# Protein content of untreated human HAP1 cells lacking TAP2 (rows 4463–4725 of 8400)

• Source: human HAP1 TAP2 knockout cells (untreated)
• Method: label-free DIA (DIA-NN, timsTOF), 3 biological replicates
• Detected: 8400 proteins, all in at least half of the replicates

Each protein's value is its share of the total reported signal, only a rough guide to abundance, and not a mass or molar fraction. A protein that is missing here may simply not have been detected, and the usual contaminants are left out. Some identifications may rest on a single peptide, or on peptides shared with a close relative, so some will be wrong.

rank,gene,protein,abundance (ppm)
4463,MOXD1,DBH-like monooxygenase protein 1,38
4464,NABP2,SOSS complex subunit B1,38
4465,PTDSS2,Phosphatidylserine synthase 2,38
4466,SLC27A2,Long-chain fatty acid transport protein 2,38
4467,TRIT1,tRNA dimethylallyltransferase,38
4468,TXNRD2,"Thioredoxin reductase 2, mitochondrial",38
4469,DFFB,DNA fragmentation factor subunit beta,38
4470,PJA1,E3 ubiquitin-protein ligase Praja-1,38
4471,ZWINT,Outer kinetochore KNL1 complex subunit ZWINT,38
4472,MBD1,Methyl-CpG-binding domain protein 1,38
4473,ALG9,"Alpha-1,2-mannosyltransferase ALG9",38
4474,CHMP4A,Charged multivesicular body protein 4a,38
4475,MAP3K3,Mitogen-activated protein kinase kinase kinase 3,38
4476,SNX15,Sorting nexin-15,38
4477,GOSR2,Golgi SNAP receptor complex member 2,38
4478,HMGCL,"Hydroxymethylglutaryl-CoA lyase, mitochondrial",38
4479,ISY1,Pre-mRNA-splicing factor ISY1 homolog,38
4480,ARFIP2,Arfaptin-2,38
4481,AMDHD2,N-acetylglucosamine-6-phosphate deacetylase,38
4482,PI4KB,Phosphatidylinositol 4-kinase beta,38
4483,ARID1B,AT-rich interactive domain-containing protein 1B,38
4484,DIPK2A,Divergent protein kinase domain 2A,38
4485,RXRB,Retinoic acid receptor RXR-beta,38
4486,BCL2L1,Bcl-2-like protein 1,38
4487,ZBTB33,Transcriptional regulator Kaiso,38
4488,ARMCX5,Armadillo repeat-containing X-linked protein 5,38
4489,NT5DC3,5'-nucleotidase domain-containing protein 3,38
4490,PPP2R2D,Serine/threonine-protein phosphatase 2A 55 kDa regulatory subunit B delta isoform,38
4491,CAND2,Cullin-associated NEDD8-dissociated protein 2,38
4492,MGA,MAX gene-associated protein,38
4493,TRIM2,Tripartite motif-containing protein 2,38
4494,LEMD2,LEM domain-containing protein 2,38
4495,GRN,Progranulin,38
4496,BRWD3,Bromodomain and WD repeat-containing protein 3,38
4497,SERINC1,Serine incorporator 1,38
4498,THNSL1,Threonine synthase-like 1,38
4499,PRMT9,Protein arginine N-methyltransferase 9,38
4500,GMEB2,Glucocorticoid modulatory element-binding protein 2,38
4501,PEX6,Peroxisomal ATPase PEX6,38
4502,MTFR1L,Mitochondrial fission regulator 1-like,38
4503,NDUFB8,"NADH dehydrogenase [ubiquinone] 1 beta subcomplex subunit 8, mitochondrial",38
4504,RYBP,RING1 and YY1-binding protein,38
4505,PRR11,Proline-rich protein 11,38
4506,PIP4K2B,Phosphatidylinositol 5-phosphate 4-kinase type-2 beta,38
4507,LXN,Latexin,38
4508,SF3B4,Splicing factor 3B subunit 4,38
4509,B2M,Beta-2-microglobulin,38
4510,SNX18,Sorting nexin-18,38
4511,DMXL2,DmX-like protein 2,38
4512,OSGEPL1,"tRNA N6-adenosine threonylcarbamoyltransferase, mitochondrial",38
4513,PI4K2B,Phosphatidylinositol 4-kinase type 2-beta,38
4514,TBC1D13,TBC1 domain family member 13,38
4515,OTUD5,OTU domain-containing protein 5,38
4516,TIMM9,Mitochondrial import inner membrane translocase subunit Tim9,38
4517,NMT2,Glycylpeptide N-tetradecanoyltransferase 2,38
4518,MDK,Midkine,38
4519,TBP,TATA-box-binding protein,38
4520,ECSIT,"Evolutionarily conserved signaling intermediate in Toll pathway, mitochondrial",38
4521,KBTBD6,Kelch repeat and BTB domain-containing protein 6,38
4522,CNOT9,CCR4-NOT transcription complex subunit 9,38
4523,VTI1B,Vesicle transport through interaction with t-SNAREs homolog 1B,38
4524,PLCH1,"1-phosphatidylinositol 4,5-bisphosphate phosphodiesterase eta-1",38
4525,RBM15B,Putative RNA-binding protein 15B,38
4526,TRMT11,tRNA (guanine(10)-N(2))-methyltransferase TRMT11,38
4527,ZHX2,Zinc fingers and homeoboxes protein 2,38
4528,SLC9A6,Sodium/hydrogen exchanger 6,37
4529,SSH3,Protein phosphatase Slingshot homolog 3,37
4530,PLEKHA7,Pleckstrin homology domain-containing family A member 7,37
4531,NAP1L5,Nucleosome assembly protein 1-like 5,37
4532,NF2,Merlin,37
4533,SH3KBP1,SH3 domain-containing kinase-binding protein 1,37
4534,LIAT1,Protein LIAT1,37
4535,MAN2A1,Alpha-mannosidase 2,37
4536,MTRR,Methionine synthase reductase,37
4537,PYCR3,Pyrroline-5-carboxylate reductase 3,37
4538,ACADS,"Short-chain specific acyl-CoA dehydrogenase, mitochondrial",37
4539,C12orf57,Protein C10,37
4540,UBE2L6,Ubiquitin/ISG15-conjugating enzyme E2 L6,37
4541,DST,Dystonin,37
4542,JAGN1,Protein jagunal homolog 1,37
4543,GCC1,GRIP and coiled-coil domain-containing protein 1,37
4544,MAPT,Microtubule-associated protein tau,37
4545,TTI1,TELO2-interacting protein 1 homolog,37
4546,RGS10,Regulator of G-protein signaling 10,37
4547,PSMG4,Proteasome assembly chaperone 4,37
4548,CD46,Membrane cofactor protein,37
4549,CCDC88A,Girdin,37
4550,PGM2L1,"Glucose 1,6-bisphosphate synthase",37
4551,MITD1,MIT domain-containing protein 1,37
4552,PEX3,Peroxisomal biogenesis factor 3,37
4553,LRRC20,Leucine-rich repeat-containing protein 20,37
4554,MAN1A1,"Mannosyl-oligosaccharide 1,2-alpha-mannosidase IA",37
4555,C19orf47,Uncharacterized protein C19orf47,37
4556,PTAR1,Protein prenyltransferase alpha subunit repeat-containing protein 1,37
4557,MTIF2,"Translation initiation factor IF-2, mitochondrial",37
4558,ANKRD50,Ankyrin repeat domain-containing protein 50,37
4559,ATG4B,Cysteine protease ATG4B,37
4560,IGSF3,Immunoglobulin superfamily member 3,37
4561,NIT1,Deaminated glutathione amidase,37
4562,COL6A1,Collagen alpha-1(VI) chain,37
4563,RALB,Ras-related protein Ral-B,37
4564,ANKRD28,Serine/threonine-protein phosphatase 6 regulatory ankyrin repeat subunit A,37
4565,COG8,Conserved oligomeric Golgi complex subunit 8,37
4566,HMGCR,3-hydroxy-3-methylglutaryl-coenzyme A reductase,37
4567,NPTX1,Neuronal pentraxin-1,37
4568,RRN3,RNA polymerase I-specific transcription initiation factor RRN3,37
4569,MAPRE3,Microtubule-associated protein RP/EB family member 3,37
4570,PLPP6,Polyisoprenoid diphosphate/phosphate phosphohydrolase PLPP6,37
4571,USP3,Ubiquitin carboxyl-terminal hydrolase 3,37
4572,TAF5,Transcription initiation factor TFIID subunit 5,37
4573,TAOK2,Serine/threonine-protein kinase TAO2,37
4574,FBXO9,F-box only protein 9,37
4575,RPS6KB2,Ribosomal protein S6 kinase beta-2,37
4576,VPS52,Vacuolar protein sorting-associated protein 52 homolog,37
4577,AKAP9,A-kinase anchor protein 9,37
4578,DDHD2,Triacylglycerol hydrolase DDHD2,37
4579,OPLAH,5-oxoprolinase,37
4580,CDK13,Cyclin-dependent kinase 13,37
4581,PPM1F,Protein phosphatase 1F,37
4582,CTNNAL1,Alpha-catulin,37
4583,PNPLA6,Patatin-like phospholipase domain-containing protein 6,37
4584,ATG101,Autophagy-related protein 101,37
4585,METTL2B,tRNA N(3)-cytidine methyltransferase METTL2B,37
4586,KYAT1,Kynurenine--oxoglutarate transaminase 1,37
4587,KNL1,Outer kinetochore KNL1 complex subunit KNL1,37
4588,TIMMDC1,"Complex I assembly factor TIMMDC1, mitochondrial",37
4589,HIRA,Protein HIRA,37
4590,ASXL1,Polycomb group protein ASXL1,37
4591,KLHL22,Kelch-like protein 22,37
4592,GATB,"Glutamyl-tRNA(Gln) amidotransferase subunit B, mitochondrial",37
4593,OSBPL2,Oxysterol-binding protein-related protein 2,37
4594,PASK,PAS domain-containing serine/threonine-protein kinase,37
4595,PPCS,Phosphopantothenate--cysteine ligase,37
4596,TM7SF3,Transmembrane 7 superfamily member 3,37
4597,MRPL21,Large ribosomal subunit protein bL21m,37
4598,TRAPPC9,Trafficking protein particle complex subunit 9,37
4599,VIRMA,Protein virilizer homolog,37
4600,NAV1,Neuron navigator 1,37
4601,FIS1,Mitochondrial fission 1 protein,37
4602,NAAA,N-acylethanolamine-hydrolyzing acid amidase,37
4603,SLX9,Ribosome biogenesis protein SLX9 homolog,37
4604,CAMSAP1,Calmodulin-regulated spectrin-associated protein 1,37
4605,DHX35,Probable ATP-dependent RNA helicase DHX35,37
4606,CEP131,Centrosomal protein of 131 kDa,37
4607,GSN,Gelsolin,37
4608,BTBD2,BTB/POZ domain-containing protein 2,37
4609,SPAG7,Sperm-associated antigen 7,37
4610,CST3,Cystatin-C,37
4611,CDK5RAP2,CDK5 regulatory subunit-associated protein 2,37
4612,CBX2,Chromobox protein homolog 2,37
4613,FBN2,Fibrillin-2,37
4614,CEP76,Centrosomal protein of 76 kDa,37
4615,IGSF8,Immunoglobulin superfamily member 8,37
4616,BAG5,BAG family molecular chaperone regulator 5,37
4617,MRPS35,Small ribosomal subunit protein mS35,36
4618,PANK2,"Pantothenate kinase 2, mitochondrial",36
4619,NIPSNAP3A,Protein NipSnap homolog 3A,36
4620,MBTPS2,Membrane-bound transcription factor site-2 protease,36
4621,DNMBP,Dynamin-binding protein,36
4622,ERBIN,Erbin,36
4623,TRIM21,E3 ubiquitin-protein ligase TRIM21,36
4624,TTC33,Tetratricopeptide repeat protein 33,36
4625,C11orf98,Uncharacterized protein C11orf98,36
4626,TRIM56,E3 ubiquitin-protein ligase TRIM56,36
4627,CTU1,Cytoplasmic tRNA 2-thiolation protein 1,36
4628,SLC30A7,Zinc transporter 7,36
4629,SMIM12,Small integral membrane protein 12,36
4630,NSMCE2,E3 SUMO-protein ligase NSE2,36
4631,ATP2B4,Plasma membrane calcium-transporting ATPase 4,36
4632,BCKDHB,"2-oxoisovalerate dehydrogenase subunit beta, mitochondrial",36
4633,ARL6IP6,ADP-ribosylation factor-like protein 6-interacting protein 6,36
4634,TNFAIP8,Tumor necrosis factor alpha-induced protein 8,36
4635,CEMIP2,Cell surface hyaluronidase CEMIP2,36
4636,MBTD1,MBT domain-containing protein 1,36
4637,ABCB1,ATP-dependent translocase ABCB1,36
4638,CD99,CD99 antigen,36
4639,ANKRD40,Ankyrin repeat domain-containing protein 40,36
4640,NDOR1,NADPH-dependent diflavin oxidoreductase 1,36
4641,EMC9,ER membrane protein complex subunit 9,36
4642,NEO1,Neogenin,36
4643,NHEJ1,Non-homologous end-joining factor 1,36
4644,MICAL3,[F-actin]-monooxygenase MICAL3,36
4645,MARK1,Serine/threonine-protein kinase MARK1,36
4646,TAOK1,Serine/threonine-protein kinase TAO1,36
4647,NOPCHAP1,NOP protein chaperone 1,36
4648,INTS10,Integrator complex subunit 10,36
4649,ZNF24,Zinc finger protein 24,36
4650,KIDINS220,Kinase D-interacting substrate of 220 kDa,36
4651,BEND3,BEN domain-containing protein 3,36
4652,NEMP1,Nuclear envelope integral membrane protein 1,36
4653,MOB2,MOB kinase activator 2,36
4654,POU2F1,"POU domain, class 2, transcription factor 1",36
4655,TOR1A,Torsin-1A,36
4656,ZCRB1,Zinc finger CCHC-type and RNA-binding motif-containing protein 1,36
4657,ASB3,Ankyrin repeat and SOCS box protein 3,36
4658,BICD1,Protein bicaudal D homolog 1,36
4659,SPAST,Spastin,36
4660,UGGT2,UDP-glucose:glycoprotein glucosyltransferase 2,36
4661,ID1,DNA-binding protein inhibitor ID-1,36
4662,LYRM4,LYR motif-containing protein 4,36
4663,CFAP58,Cilia- and flagella-associated protein 58,36
4664,CHML,Rab proteins geranylgeranyltransferase component A 2,36
4665,FANCL,E3 ubiquitin-protein ligase FANCL,36
4666,FAM133B,Protein FAM133B,36
4667,GNPDA2,Glucosamine-6-phosphate deaminase 2,36
4668,GPATCH8,G patch domain-containing protein 8,36
4669,DAXX,Death domain-associated protein 6,36
4670,UQCC2,Ubiquinol-cytochrome c reductase complex assembly factor 2,36
4671,C2CD5,C2 domain-containing protein 5,36
4672,HAUS8,HAUS augmin-like complex subunit 8,36
4673,MAU2,MAU2 chromatid cohesion factor homolog,36
4674,IER3IP1,Immediate early response 3-interacting protein 1,36
4675,SMG5,Nonsense-mediated mRNA decay factor SMG5,36
4676,MCAM,Cell surface glycoprotein MUC18,36
4677,COMMD6,COMM domain-containing protein 6,36
4678,TTC19,"Tetratricopeptide repeat protein 19, mitochondrial",36
4679,NDUFS6,"NADH dehydrogenase [ubiquinone] iron-sulfur protein 6, mitochondrial",36
4680,ZNF768,Zinc finger protein 768,36
4681,MIB1,E3 ubiquitin-protein ligase MIB1,36
4682,VPS18,Vacuolar protein sorting-associated protein 18 homolog,36
4683,THEM4,Acyl-coenzyme A thioesterase THEM4,36
4684,MAP2K6,Dual specificity mitogen-activated protein kinase kinase 6,36
4685,PIK3R2,Phosphatidylinositol 3-kinase regulatory subunit beta,36
4686,SGF29,SAGA-associated factor 29,36
4687,ZMYM4,Zinc finger MYM-type protein 4,36
4688,DCAF8,DDB1- and CUL4-associated factor 8,36
4689,LENG8,Leukocyte receptor cluster member 8,36
4690,CRYL1,Lambda-crystallin homolog,36
4691,ZC3H8,Zinc finger CCCH domain-containing protein 8,36
4692,RAC3,Ras-related C3 botulinum toxin substrate 3,36
4693,ADA,Adenosine deaminase,36
4694,RICTOR,Rapamycin-insensitive companion of mTOR,36
4695,SPINDOC,Spindlin interactor and repressor of chromatin-binding protein,36
4696,SLC11A2,Natural resistance-associated macrophage protein 2,36
4697,AGAP3,"Arf-GAP with GTPase, ANK repeat and PH domain-containing protein 3",36
4698,ARK2N,Protein ARK2N,36
4699,TIMM10B,Mitochondrial import inner membrane translocase subunit Tim10 B,36
4700,SEPTIN5,Septin-5,35
4701,POLR2J,DNA-directed RNA polymerase II subunit RPB11-a,35
4702,SINHCAF,SIN3-HDAC complex-associated factor,35
4703,VAV2,Guanine nucleotide exchange factor VAV2,35
4704,MPP2,MAGUK p55 subfamily member 2,35
4705,BRAP,BRCA1-associated protein,35
4706,NUDCD3,NudC domain-containing protein 3,35
4707,ZNF48,Zinc finger protein 48,35
4708,CBARP,Voltage-dependent calcium channel beta subunit-associated regulatory protein,35
4709,ASMTL,Probable bifunctional dTTP/UTP pyrophosphatase/methyltransferase protein,35
4710,MEN1,Menin,35
4711,MGMT,Methylated-DNA--protein-cysteine methyltransferase,35
4712,NUBPL,Iron-sulfur cluster transfer protein NUBPL,35
4713,COG1,Conserved oligomeric Golgi complex subunit 1,35
4714,GPAM,"Glycerol-3-phosphate acyltransferase 1, mitochondrial",35
4715,PEDS1,Plasmanylethanolamine desaturase 1,35
4716,ZC3H7A,Zinc finger CCCH domain-containing protein 7A,35
4717,HMOX1,Heme oxygenase 1,35
4718,PRAMEF22,PRAME family member 22,35
4719,ACBD6,Acyl-CoA-binding domain-containing protein 6,35
4720,ZNF362,Zinc finger protein 362,35
4721,ATE1,Arginyl-tRNA--protein transferase 1,35
4722,RSRC1,Serine/Arginine-related protein 53,35
4723,RNF169,E3 ubiquitin-protein ligase RNF169,35
4724,DCAF6,DDB1- and CUL4-associated factor 6,35
4725,TUBGCP4,Gamma-tubulin complex component 4,35